# Homo sapiens CAPNS1 (Calpain small subunit 1) (entries 1 to 292 of 1171)

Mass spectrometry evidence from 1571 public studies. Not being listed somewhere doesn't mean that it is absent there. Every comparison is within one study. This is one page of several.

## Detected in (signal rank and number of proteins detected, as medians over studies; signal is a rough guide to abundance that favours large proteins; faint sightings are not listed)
intestinal epithelial cell monolayers [rank 54 of 5500 (1 study)]
skin organoid epidermis [rank 89 of 7100 (1 study)]
pancreatic cancer cell lines [rank 76 of 3500 (1 study)]
epithelial cells [rank 93 of 2900 (1 study)]
jejunal enteroids [rank 150 of 6700 (1 study)]
SCaBER cells [rank 160 of 5400 (1 study)]
synovial fibroblasts [rank 140 of 4100 (2 studies, 120 to 160)]
bone marrow mesenchymal progenitor cells [rank 130 of 3500 (1 study)]
enteroids [rank 190 of 6300 (1 study)]
olfactory neuroepithelial cells [rank 130 of 2900 (1 study)]
EBC-1 cells [rank 180 of 5000 (2 studies, 160 to 210)]
LX-2 cells [rank 230 of 7300 (2 studies, 210 to 240)]
jejunal mucosa [rank 210 of 6400 (1 study)]
A549 cells (Homo sapiens with Influenza B virus) [rank 200 of 5300 (1 study)]
urothelial cells (Homo sapiens with BK polyomavirus) [rank 230 of 7500 (1 study)]
gingival fibroblasts (Homo sapiens with Human alphaherpesvirus 1) [rank 200 of 5200 (1 study)]
memory T cells [rank 210 of 5500 (1 study)]
DU145 cells [rank 230 of 6200 (2 studies, 210 to 240)]
urothelial cells [rank 250 of 7500 (1 study)]
air-liquid interface bronchial epithelial cultures (Homo sapiens with Rhinovirus C) [rank 130 of 1900 (1 study)]
pancreatic ductal adenocarcinoma xenograft (Homo sapiens with Mus musculus) [rank 160 of 2800 (1 study)]
decidua [rank 130 of 1900 (1 study)]
ocular surface [rank 120 of 1600 (1 study)]
EA.hy926 cells [rank 270 of 7900 (2 studies, 210 to 320)]
liver sinusoidal endothelial cells [rank 260 of 6800 (1 study)]
endothelial colony forming cells [rank 290 of 8300 (1 study)]
renal proximal tubular epithelial cells (Homo sapiens with BK polyomavirus) [rank 280 of 7500 (1 study)]
stem cell-derived islets [rank 240 of 4700 (1 study)]
renal proximal tubular epithelial cells [rank 300 of 7500 (1 study)]
kidney endothelial cells [rank 330 of 8500 (1 study)]
monocyte-derived mature dendritic cells (Homo sapiens with Human alphaherpesvirus 2) [rank 220 of 3900 (1 study)]
cardiac endothelial cells [rank 330 of 8400 (1 study)]
lung endothelial cells [rank 340 of 8500 (1 study)]
AsPC-1 cells [rank 240 of 4000 (3 studies, 240 to 1400)]
brain endothelial cells [rank 360 of 8500 (1 study)]
HCC1937 cells [rank 250 of 4100 (1 study)]
liver endothelial cells [rank 360 of 8400 (1 study)]
keratinocytes [rank 250 of 4100 (6 studies, 74 to 890)]
NCI-H292 cells [rank 180 of 2000 (1 study)]
hepatic stellate cells [rank 320 of 6400 (1 study)]
buccal epithelial cells [rank 85 of 440 (1 study)]
mature monocyte-derived dendritic cells (Homo sapiens with human herpesvirus 2) [rank 250 of 3800 (1 study)]
adipose-derived stem cells [rank 230 of 3100 (1 study)]
MFM223 and MDA-MB-231 cells [rank 340 of 6900 (1 study)]
skin fibroblasts [rank 270 of 4100 (9 studies, middle half 190 to 820)]
QH cells [rank 250 of 3500 (1 study)]
neuroepithelial stem cells [rank 240 of 3200 (1 study)]
iPSC-derived myoblasts [rank 320 of 5700 (1 study)]
cholangiocytes [rank 370 of 7500 (1 study)]
colon submucosa/wall [rank 240 of 3000 (1 study)]
ovarian tumor [rank 370 of 7300 (3 studies, 360 to 430)]
HCT-15 cells [rank 330 of 5900 (2 studies, 140 to 520)]
A549-ACE2 cells (Homo sapiens with Severe acute respiratory syndrome-related coronavirus) [rank 330 of 5700 (1 study)]
monocyte-derived mature dendritic cells [rank 270 of 3900 (1 study)]
HMEC-1 cells [rank 250 of 3300 (1 study)]
aortic smooth muscle cells [rank 320 of 5300 (1 study)]
induced regulatory T cells [rank 260 of 3500 (1 study)]
MDA-MB-415 cells [rank 280 of 4000 (1 study)]
coronary artery smooth muscle cells [rank 270 of 3600 (2 studies, 260 to 270)]
infected red blood cells (Plasmodium falciparum with Homo sapiens) [rank 200 of 1900 (1 study)]
menstrual blood-derived mesenchymal stem cells [rank 160 of 1300 (1 study)]
bronchial epithelial cells (Homo sapiens with Severe acute respiratory syndrome coronavirus 2) [rank 330 of 5400 (1 study)]
urinary bladder [rank 250 of 3100 (2 studies, 200 to 300)]
bronchial epithelial cells (Homo sapiens with Severe acute respiratory syndrome-related coronavirus) [rank 330 of 5400 (1 study)]
jejunal enterocytes [rank 350 of 6200 (1 study)]
pancreatic cancer cells [rank 360 of 6300 (3 studies, 280 to 1200)]
H292 cells [rank 180 of 1700 (1 study)]
AGS cells [rank 330 of 5300 (3 studies, 300 to 390)]
LS1034 cells [rank 410 of 7900 (1 study)]
cancer-associated fibroblasts [rank 380 of 6700 (2 studies, 130 to 630)]
blood outgrowth endothelial cells [rank 420 of 8300 (1 study)]
hTERT RPE-1 cells [rank 400 of 7100 (3 studies, 270 to 710)]
A431 cells [rank 370 of 6200 (4 studies, 180 to 1100)]
trophectoderm stem cells [rank 260 of 3000 (1 study)]
aortic valve [rank 290 of 3800 (1 study)]
bile duct [rank 250 of 2800 (2 studies, 170 to 330)]
articular chondrocytes [rank 410 of 7200 (1 study)]
Tig120 fibroblasts [rank 290 of 3500 (1 study)]
brain microvascular endothelial cells [rank 340 of 4900 (5 studies, 220 to 380)]
BJ fibroblasts [rank 240 of 2500 (1 study)]
KGN cells [rank 310 of 4100 (3 studies, 260 to 320)]
rectal cancer [rank 310 of 4000 (1 study)]
dental pulp stem cells [rank 320 of 4400 (1 study)]
pericytes (Homo sapiens with Severe acute respiratory syndrome coronavirus 2) [rank 400 of 6500 (1 study)]
HUVEC-CS cells [rank 380 of 5900 (1 study)]
cultured adipocytes [rank 380 of 6000 (1 study)]
HBEC3-KT cells [rank 340 of 4600 (1 study)]
BJ-5ta cells [rank 400 of 6400 (1 study)]
foreskin fibroblasts [rank 280 of 3000 (3 studies, 180 to 660)]
HFF-1 cells (Homo sapiens with Monkeypox virus) [rank 280 of 3000 (1 study)]
H1299 cells [rank 440 of 7300 (3 studies, 370 to 1100)]
activated CD4+ T cells [rank 300 of 3400 (1 study)]
tear fluid [rank 230 of 2100 (8 studies, middle half 180 to 310)]
organotypic epidermis [rank 420 of 6700 (1 study)]
lentoid bodies [rank 480 of 8700 (1 study)]
N/TERT keratinocytes [rank 350 of 4700 (1 study)]
MDA-MB-436 cells [rank 210 of 1600 (1 study)]
skin mast cells [rank 280 of 2900 (1 study)]
pericytes (Homo sapiens with Human immunodeficiency virus 1 with Severe acute respiratory syndrome coronavirus 2) [rank 420 of 6500 (1 study)]
myoblasts (Homo sapiens with Zika virus) [rank 300 of 3300 (1 study)]
lung tumor [rank 360 of 4700 (5 studies, 270 to 420)]
bone marrow mesenchymal stromal cells [rank 370 of 4800 (2 studies, 230 to 500)]
OE33 cells [rank 360 of 4600 (2 studies, 190 to 520)]
hTERT-BJ-5ta fibroblasts [rank 250 of 2300 (1 study)]
bronchial epithelial cells [rank 320 of 3700 (3 studies, 290 to 620)]
peripheral blood leukemia cells [rank 400 of 5600 (3 studies, 380 to 490)]
OE19 cells [rank 300 of 3200 (1 study)]
lung [rank 300 of 3200 (10 studies, middle half 280 to 380)]
Hs 766T cells [rank 280 of 2700 (1 study)]
naive T cells [rank 400 of 5400 (1 study)]
thyroid gland [rank 340 of 4000 (3 studies, 280 to 610)]
intestinal organoid monolayers (Homo sapiens with microbial community) [rank 430 of 6300 (1 study)]
HFF-1 cells [rank 370 of 4700 (4 studies, 310 to 740)]
LPS141 cells [rank 440 of 6600 (1 study)]
HCCLM3 cells [rank 410 of 5800 (1 study)]
occipital artery [rank 350 of 4200 (1 study)]
hESC-derived organoids [rank 460 of 7200 (1 study)]
adipose tissue mast cells [rank 300 of 3000 (1 study)]
mitral valve [rank 300 of 3000 (1 study)]
JHOC-5 cells [rank 460 of 6900 (2 studies, 360 to 550)]
H441 cells [rank 480 of 7600 (3 studies, 420 to 970)]
HUVEC [rank 430 of 6000 (7 studies, 160 to 1000)]
bone marrow stromal stem cells [rank 340 of 3700 (1 study)]
KM12C cells [rank 460 of 6800 (1 study)]
infrarenal aorta [rank 270 of 2300 (1 study)]
exocrine pancreas [rank 420 of 5800 (2 studies, 380 to 460)]
colon mucosa [rank 340 of 3700 (4 studies, 190 to 720)]
SK-MEL-147 cells [rank 500 of 8000 (1 study)]
monocyte-derived mature dendritic cells (Homo sapiens with Human alphaherpesvirus 1) [rank 350 of 3900 (1 study)]
CD4+CCR6+ T cells [rank 400 of 5000 (1 study)]
PC-3 cells [rank 410 of 5200 (9 studies, middle half 260 to 540)]
temporal artery [rank 370 of 4200 (1 study)]
CD8+ CAR-T cells [rank 450 of 6400 (1 study)]
cultured cancer cells [rank 520 of 8300 (1 study)]
colon goblet cells [rank 470 of 6800 (1 study)]
Capan-2 cells [rank 340 of 3700 (2 studies, 340 to 350)]
glomerulus [rank 220 of 1400 (5 studies, 160 to 470)]
HPAF-II cells [rank 300 of 2700 (3 studies, 92 to 470)]
A549 cells (Homo sapiens with Influenza A virus) [rank 480 of 7100 (4 studies, 300 to 2000)]
kidney tubular epithelial cells [rank 550 of 9200 (1 study)]
anterior lens capsule [rank 430 of 5500 (1 study)]
melanoma [rank 490 of 7300 (3 studies, 380 to 1300)]
left ventricle myocardium [rank 300 of 2700 (3 studies, 240 to 480)]
MRC-5 cells [rank 280 of 2400 (2 studies, 120 to 450)]
bone marrow stromal cells [rank 310 of 2800 (2 studies)]
AC16 cells [rank 470 of 6500 (2 studies, 420 to 520)]
leukemic stem/progenitor cells [rank 520 of 7800 (1 study)]
SKOV3-IP1 cells [rank 470 of 6300 (1 study)]
IMR-90 cells [rank 510 of 7500 (1 study)]
H1975 cells [rank 320 of 3000 (1 study)]
A549 cells [rank 460 of 6200 (29 studies, middle half 300 to 670)]
brown adipocytes [rank 330 of 3100 (1 study)]
KURAMOCHI cells [rank 420 of 5100 (1 study)]
blood platelets [rank 300 of 2600 (4 studies, 180 to 810)]
RPE1 cells [rank 320 of 3000 (6 studies, 120 to 840)]
SaOS-2 cells [rank 500 of 7000 (1 study)]
lymph node [rank 270 of 2000 (1 study)]
platelets [rank 330 of 3100 (7 studies, 150 to 550)]
neutrophils [rank 320 of 2900 (5 studies, 260 to 830)]
paraganglioma [rank 360 of 3500 (1 study)]
WPMY-1 cells [rank 340 of 3100 (1 study)]
bone marrow mesenchymal stem cells [rank 380 of 4000 (3 studies, 49 to 1700)]
peripheral blood AML blasts [rank 450 of 5500 (1 study)]
HFF-1 cells (Homo sapiens with Human betaherpesvirus 5) [rank 440 of 5100 (1 study)]
pancreatic tumor [rank 540 of 7600 (3 studies, 320 to 740)]
PL45 cells [rank 310 of 2500 (1 study)]
blood [rank 190 of 950 (3 studies, 38 to 300)]
pancreas [rank 420 of 4500 (5 studies, 280 to 620)]
breast [rank 410 of 4200 (4 studies, 180 to 1300)]
reticulocytes [rank 210 of 1200 (1 study)]
OVCAR-8 cells [rank 400 of 4100 (2 studies, 140 to 670)]
iPSC-derived midbrain dopaminergic neurons [rank 520 of 6800 (2 studies, 380 to 660)]
adrenal medulla [rank 310 of 2400 (1 study)]
SK-BR-3 cells [rank 470 of 5600 (3 studies, 350 to 540)]
red blood cells [rank 140 of 520 (8 studies, middle half 130 to 160)]
coronary artery endothelial cells [rank 400 of 3900 (4 studies, 260 to 590)]
honeycomb cyst airway [rank 380 of 3500 (1 study)]
cytotrophoblast progenitor cells [rank 350 of 2900 (1 study)]
SQ20B cells [rank 370 of 3200 (1 study)]
microglia [rank 560 of 7200 (1 study)]
RCC4 cells [rank 530 of 6300 (1 study)]
CFPAC-1 cells [rank 320 of 2300 (1 study)]
pelvis [rank 490 of 5400 (1 study)]
skin-derived mast cells [rank 430 of 4100 (1 study)]
U2OS cells [rank 520 of 5900 (16 studies, middle half 360 to 1200)]
patient-derived tumoroids [rank 550 of 6600 (1 study)]
JSQ-3 cells [rank 390 of 3300 (1 study)]
myoblasts [rank 350 of 2700 (2 studies, 290 to 410)]
pancreatic ductal adenocarcinoma cells [rank 260 of 1400 (1 study)]
WI-38 cells [rank 340 of 2500 (1 study)]
MDA-MB-468 cells [rank 540 of 6200 (4 studies, 400 to 630)]
colorectal tumor [rank 440 of 4000 (5 studies, 180 to 610)]
mobilized peripheral blood CD34+ cells [rank 630 of 8300 (1 study)]
bone marrow [rank 430 of 3800 (2 studies, 350 to 510)]
macrophages [rank 420 of 3600 (2 studies, 280 to 550)]
A375R cells [rank 520 of 5600 (1 study)]
prostate cancer organoids [rank 580 of 7100 (1 study)]
glomeruli [rank 280 of 1600 (3 studies, 220 to 390)]
retinal pigment epithelium [rank 580 of 7100 (1 study)]
OKF6/TERT1 cells [rank 450 of 4100 (1 study)]
transplanted colon organoids [rank 480 of 4700 (1 study)]
NCI-H1975 cells [rank 520 of 5500 (2 studies, 420 to 610)]
HSMM-C3 cells [rank 450 of 4100 (1 study)]
mesenchymal stem cells [rank 480 of 4800 (4 studies, 310 to 1300)]
endometrium [rank 440 of 4000 (1 study)]
Caki-1 cells [rank 290 of 1700 (2 studies, 190 to 390)]
Panc-1 cells [rank 540 of 5900 (7 studies, 380 to 1300)]
RERF-LC-KJ cells [rank 400 of 3300 (1 study)]
stem cell-derived cardiomyocyte aggregates [rank 440 of 4000 (1 study)]
upper respiratory tract swabs (Homo sapiens with Severe acute respiratory syndrome coronavirus 2) [rank 240 of 1200 (1 study)]
aortic endothelial cells [rank 550 of 6100 (2 studies, 360 to 750)]
hepatocyte-like cells [rank 400 of 3300 (1 study)]
right ventricle myocardium [rank 360 of 2600 (1 study)]
colorectal cancer organoids [rank 480 of 4600 (4 studies, 440 to 690)]
lung adenocarcinoma cells [rank 540 of 5600 (3 studies, 440 to 1000)]
thoracic aorta [rank 590 of 6800 (1 study)]
ReN-derived astrocytes [rank 340 of 2300 (1 study)]
SW1463 cells [rank 670 of 8600 (1 study)]
vertebra [rank 540 of 5700 (1 study)]
tumor pericytes [rank 540 of 5600 (1 study)]
esophageal epithelium [rank 360 of 2500 (1 study)]
mature monocyte-derived dendritic cells (Homo sapiens with human herpesvirus 1) [rank 440 of 3800 (1 study)]
colon [rank 480 of 4300 (8 studies, middle half 420 to 740)]
H4 cells [rank 520 of 5100 (1 study)]
BLM cells [rank 640 of 7700 (1 study)]
meibomian gland carcinoma cells [rank 450 of 3800 (1 study)]
blood neutrophils [rank 450 of 3800 (9 studies, middle half 440 to 480)]
cardiac fibroblasts [rank 410 of 3200 (2 studies, 210 to 620)]
Calu-3 cells (Homo sapiens with Severe acute respiratory syndrome coronavirus 2) [rank 630 of 7400 (4 studies, 230 to 1000)]
colorectal adenoma [rank 530 of 5200 (2 studies, 500 to 560)]
H1688 cells [rank 340 of 2200 (1 study)]
femoral artery [rank 440 of 3600 (1 study)]
NCI-H660 cells [rank 720 of 9500 (1 study)]
lymphoma cell lines [rank 700 of 9100 (1 study)]
RT-112 cells [rank 380 of 2600 (2 studies, 140 to 610)]
CD8+ T cells [rank 360 of 2400 (4 studies, 300 to 950)]
MDA-MB-231-LM2 cells [rank 560 of 5600 (1 study)]
KM12SM cells [rank 610 of 6700 (1 study)]
colon cancer cells [rank 590 of 6100 (1 study)]
BT40 cells [rank 510 of 4600 (1 study)]
BEAS-2B cells [rank 380 of 2500 (3 studies, 310 to 620)]
HCT116 cells [rank 560 of 5400 (31 studies, middle half 410 to 810)]
dermal lymphatic endothelial cells [rank 520 of 4600 (1 study)]
meningioma [rank 250 of 1100 (3 studies, 110 to 270)]
AML blasts [rank 580 of 5800 (2 studies, 280 to 880)]
HT-29 cells [rank 650 of 7100 (6 studies, 540 to 2500)]
differentiated neurons [rank 440 of 3200 (1 study)]
MCF10A cells [rank 450 of 3400 (11 studies, middle half 290 to 580)]
mural thrombus [rank 320 of 1700 (1 study)]
ovary [rank 460 of 3600 (2 studies, 450 to 480)]
monocytes [rank 420 of 2900 (4 studies, 180 to 540)]
LS180 cells [rank 800 of 11000 (1 study)]
dermal fibroblasts [rank 560 of 5300 (10 studies, middle half 310 to 870)]
RD cells [rank 680 of 7700 (2 studies, 610 to 740)]
nasal epithelium ALI culture [rank 510 of 4300 (1 study)]
MIA PaCa-2 cells [rank 550 of 5100 (11 studies, middle half 490 to 770)]
skeletal muscle myotubes [rank 460 of 3400 (2 studies, 250 to 660)]
DLD-1 cells [rank 480 of 3800 (9 studies, middle half 430 to 640)]
podocytes [rank 390 of 2400 (1 study)]
BT-20 cells [rank 610 of 6000 (2 studies, 120 to 1100)]
Patu-T cells [rank 410 of 2800 (1 study)]
circulating osteoprogenitor cells [rank 420 of 2900 (1 study)]
kidney cortex [rank 540 of 4600 (2 studies, 520 to 550)]
HPDE cells [rank 400 of 2500 (1 study)]
A-498 cells [rank 680 of 7400 (1 study)]
esophagus [rank 410 of 2800 (6 studies, 160 to 580)]
HFFF2 cells [rank 650 of 6700 (1 study)]
trigeminal ganglion [rank 380 of 2300 (1 study)]
gingiva [rank 300 of 1400 (1 study)]
CD34+ bone marrow cells [rank 520 of 4100 (1 study)]
OPM-2 cells [rank 730 of 8100 (1 study)]
SK-HEP-1 cells [rank 490 of 3600 (1 study)]
hepatic progenitor cells [rank 470 of 3400 (1 study)]
HCA2 fibroblasts [rank 360 of 2000 (1 study)]
mammary gland [rank 250 of 950 (1 study)]
SET-2 cells [rank 630 of 5900 (1 study)]
HT-1080 cells [rank 580 of 5000 (5 studies, 280 to 1200)]
ABC-1 cells [rank 470 of 3300 (1 study)]
ARPE-19 cells [rank 660 of 6600 (2 studies, 220 to 1100)]
brainstem [rank 520 of 4000 (1 study)]
nasal epithelium ALI culture (Homo sapiens with Severe acute respiratory syndrome coronavirus 2) [rank 540 of 4300 (1 study)]
internal thoracic artery endothelial cells [rank 450 of 3000 (1 study)]
SW480 cells [rank 660 of 6500 (9 studies, middle half 340 to 1000)]
GAMG cells [rank 690 of 7000 (2 studies, 480 to 890)]
lung airway cells [rank 320 of 1500 (1 study)]
TT cells [rank 740 of 8100 (1 study)]
Huh7 xenograft tumor (Homo sapiens with Mus musculus) [rank 550 of 4400 (1 study)]
sweat [rank 250 of 920 (2 studies, 240 to 260)]
adrenal gland [rank 650 of 6300 (3 studies, 350 to 740)]
valve interstitial cells [rank 720 of 7600 (1 study)]
A431/CCKBR cells [rank 490 of 3500 (1 study)]
appendix [rank 370 of 2000 (1 study)]